**pod-2 Acetyl-CoA carboxylase, Caenorhabditis elegans**

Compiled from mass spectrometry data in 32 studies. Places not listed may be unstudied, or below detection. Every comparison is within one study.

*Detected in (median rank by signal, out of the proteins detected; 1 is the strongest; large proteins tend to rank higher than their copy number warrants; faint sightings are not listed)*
* larva  rank 150 of 3300 (1 study)
* intestine  rank 150 of 2100 (1 study)
* whole animal  rank 220 of 4300 (5 studies, 41 to 320)
* young adult  rank 240 of 3000 (4 studies, 67 to 510)
* gonad  rank 240 of 2500 (1 study)
* L4 larva  rank 280 of 1700 (1 study)
* whole body  rank 560 of 4700 (7 studies, 34 to 1600)
* whole organism  rank 830 of 4100 (6 studies, 200 to 1300)
* adult worm  rank 620 of 2100 (1 study)
* dauer larva  rank 980 of 3100 (1 study)
* whole worm  rank 960 of 1400 (1 study)
* embryo  rank 1100 of 1900 (1 study)

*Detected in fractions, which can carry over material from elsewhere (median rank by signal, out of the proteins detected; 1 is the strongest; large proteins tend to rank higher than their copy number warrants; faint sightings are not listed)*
* whole animal, insoluble fraction  rank 160 of 3900 (1 study)
* whole-animal lysate, insoluble fraction  rank 180 of 2700 (1 study)
* whole-animal lysate, soluble fraction  rank 350 of 4000 (1 study)

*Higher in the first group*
* whole daf-2(e1370) mutant Caenorhabditis elegans larvae; L3 larvae (exiting dauer) vs dauer larvae: 21× (n=3)

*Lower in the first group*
* single whole adult Caenorhabditis elegans worms; adult day 10 vs adult day 1: 4.3× (n=10)
* single whole adult Caenorhabditis elegans worms; adult day 10 vs adult day 5: 3.3× (n=10)
* whole L1 larvae of Caenorhabditis elegans (wild type N2); UV-B (60 mJ/cm2, 6 h) vs mock treatment: 8× (n=5)
* whole L1 larvae of Caenorhabditis elegans lin-52(n771) mutants; UV-B (60 mJ/cm2, 6 h) vs mock treatment: 6.5× (n=5)
* insoluble protein aggregates from Caenorhabditis elegans; day 6 vs day 0, wild type: 3.8× (n=3)
* soluble fraction of lysate from non-synchronized hsp-17 deletion Caenorhabditis elegans heated at 37 °C; added Sip1 vs no added chaperone: 1.6× (n=4)
* insoluble fraction of lysate from non-synchronized hsp-17 deletion Caenorhabditis elegans heated at 37 °C; added Hsp16.2 vs no added chaperone: 1.8× (n=4)
* whole adult C. elegans worms; day 5 vs day 1 of adulthood, wild type: 3.4× (n=4)
* whole adult C. elegans worms; day 15 vs day 1 of adulthood, wild type: 8.5× (n=4)
* whole adult Caenorhabditis elegans worms fed E. coli HT115; adult day 12 vs adult day 2, both control RNAi: 2.5× (n=5)
* whole 4-day-old adult Caenorhabditis elegans EG1285 unc-47p::GFP GABAergic reporter worms; 200 µg/mL silica nanoparticles vs water mock control: 2× (n=6)
* whole wild-type Caenorhabditis elegans worms grown on E. coli; metformin (100 mM) vs untreated, in wild-type worms: 1.6× (n=3)
* 1-day-old adult Caenorhabditis elegans sek-1 mutant worms; cisplatin (300 ug/ml, 6 h) vs untreated, in sek-1 mutants: 1.3× (n=4)

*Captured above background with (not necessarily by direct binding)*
* antiserum co-immunoprecipitations from lysate of mixed-stage Caenorhabditis elegans worms; Sip1 pull-down vs pre-immune serum control, at 20 °C: 3.3× (n=3)
* antiserum co-immunoprecipitations from lysate of mixed-stage Caenorhabditis elegans worms; Hsp16.2 pull-down vs pre-immune serum control, at 20 °C: 6× (n=3)
* streptavidin pull-downs of biotinylated proteins from whole L4/young adult Caenorhabditis elegans MP3 strain; SUTU-7::TurboID pull-down vs SEC-61.B TurboID control: 2.2× (n=3)
* streptavidin pull-downs of biotinylated proteins from whole L4/young adult Caenorhabditis elegans MP3 strain; SUTU-7::TurboID pull-down in maco-1 mutant vs SEC-61.B TurboID control: 2.1× (n=3)

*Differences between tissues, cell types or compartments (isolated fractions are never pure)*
* Caenorhabditis elegans; gonad vs intestine, single-worm tissue: 2.5× lower (n=6)
* Caenorhabditis elegans; gonad vs intestine, tissue pooled from five worms: 3.4× lower (n=4)